## Mus musculus Tada3 (Transcriptional adapter 3)

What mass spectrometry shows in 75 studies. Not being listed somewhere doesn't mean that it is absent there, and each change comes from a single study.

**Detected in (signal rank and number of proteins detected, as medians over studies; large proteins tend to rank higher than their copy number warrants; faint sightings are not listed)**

pluripotent stem cells  rank 2600 of 7000 (1 study)
E0771 cells  rank 2700 of 6000 (1 study)
γδT17 cells  rank 3000 of 6100 (1 study)
late 1-cell embryo  rank 2800 of 5200 (2 studies, 2600 to 3000)
cortical neurons  rank 3700 of 8600 (1 study)
mini-oocytes  rank 3100 of 6000 (1 study)
neural progenitor cells  rank 3300 of 6300 (1 study)
hepatocytes  rank 3700 of 7600 (3 studies, 2400 to 5100)
cultured microglia  rank 3600 of 7000 (1 study)
embryonic stem cells  rank 3200 of 5700 (15 studies, middle half 3000 to 3900)
MII oocytes  rank 3200 of 5200 (2 studies, 3000 to 3300)
late 2-cell embryo  rank 3200 of 5200 (2 studies, 3100 to 3400)
NIH-3T3 cells  rank 3600 of 6200 (2 studies, 3100 to 4200)
colon epithelium (Mus musculus with Citrobacter rodentium)  rank 3600 of 6300 (1 study)
embryonic fibroblasts  rank 4000 of 6700 (3 studies, 3100 to 6100)
muscle stem cells  rank 4100 of 6900 (1 study)
CD4+ T cells  rank 4200 of 7100 (3 studies, 3500 to 5000)
Th2 cells  rank 4200 of 7200 (1 study)
liver  rank 4300 of 7400 (4 studies, 2800 to 4900)
microglia  rank 4500 of 8000 (2 studies, 4300 to 4700)
hepatoma cells  rank 4700 of 8600 (1 study)
ovary  rank 4500 of 7900 (1 study)
colon  rank 5000 of 9400 (2 studies, 4400 to 5500)
lung  rank 4300 of 7100 (2 studies, 3600 to 5000)
T cells  rank 4300 of 6800 (2 studies, 3500 to 5000)
blood progenitor cells  rank 4700 of 8300 (1 study)
liver sinusoidal endothelial cells  rank 4300 of 6500 (1 study)
CD8+ T cells  rank 4400 of 6900 (6 studies, 3400 to 4900)
lymph node T cells  rank 4500 of 7000 (1 study)
podocytes  rank 5000 of 7400 (1 study)
colon epithelial cells  rank 5000 of 7300 (2 studies, 4600 to 5300)
spinal cord stem cell cultures  rank 5100 of 7700 (1 study)
embryo head  rank 5000 of 7400 (1 study)
retina  rank 5200 of 7700 (1 study)
hippocampus  rank 5000 of 7300 (1 study)
brain  rank 6200 of 9400 (1 study)
striatum  rank 6100 of 8800 (1 study)
glomeruli  rank 6500 of 9700 (1 study)

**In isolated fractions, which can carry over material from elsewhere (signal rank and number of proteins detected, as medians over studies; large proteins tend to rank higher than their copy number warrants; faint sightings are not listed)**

embryonic stem cells, chromatin  rank 950 of 3200 (1 study)
pluripotent stem cells, chromatin  rank 1500 of 5600 (1 study)
embryonic stem cells, nucleus  rank 1700 of 6700 (1 study)

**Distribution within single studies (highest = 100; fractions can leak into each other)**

cultured microglia 100, microglia 18, BV-2 cells 10
fractions of neural stem cells: nucleus 100, whole 26, cytosol 17

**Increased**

Acly shRNA knockdown vs control — mouse C3H10T1/2 cells — 1.8× (n=3)
2i + LIF medium vs serum + LIF medium — chromatin purified by SPACE from 46C mouse embryonic stem cells — 1.7× (n=2)
120 h vs 0 h — mouse embryonic stem cell-derived gastruloids — quantified only in 120 h (n=3)
6-AN/Cys@ZIF-8 (24 h) vs untreated — mouse Hepa1-6 hepatoma cells — 1.6× (n=4)
wild-type Citrobacter rodentium infection vs uninfected — intestinal epithelial cells isolated from the colon of mice — 1.3× (n=2)

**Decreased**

TLR9 ligand added vs none, in wild-type B cells stimulated with anti-IgM and anti-CD40 — splenic CD23+ B cells from mice, purified and stimulated in vitro — 1.4× (n=4)
TLR9 ligand added vs none, in Rock1 knockout B cells stimulated with anti-IgM and anti-CD40 — splenic CD23+ B cells from mice, purified and stimulated in vitro — 1.6× (n=4)
72 h of epiblast-like cell induction vs untreated — mouse embryonic stem cells (E14TG2a) differentiated towards epiblast-like cells — 1.9× (n=4)
serum/LIF steady state vs 2iL ground state — mouse E14Tg2a embryonic stem cells — 1.8× (n=3)
epiblast-like stem cells (72 h) vs 2iL ground state — mouse E14Tg2a embryonic stem cells — 1.9× (n=3)
2iL to serum/LIF for 1 day vs 2iL — mouse E14Tg2a embryonic stem cells — 1.8× (n=3)
2iL to serum/LIF for 3 days vs 2iL — mouse E14Tg2a embryonic stem cells — 2.1× (n=3)
CHIR99021 only (PD0325901 withdrawn) for 3 days vs 2iL — mouse E14Tg2a embryonic stem cells — 2.3× (n=3)

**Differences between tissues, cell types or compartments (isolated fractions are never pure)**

nucleus vs whole cell input — mouse neural stem cells — 3.8× higher (n=4)
nucleus vs cytosol — mouse neural stem cells — 5.5× higher (n=4)

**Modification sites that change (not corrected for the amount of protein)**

S298 phosphorylation (Q8R0L9): JAK2 V617F vs wild-type JAK2, both untreated — mouse Ba/F3 pro-B cells expressing JAK2 — 2× lower (n=4)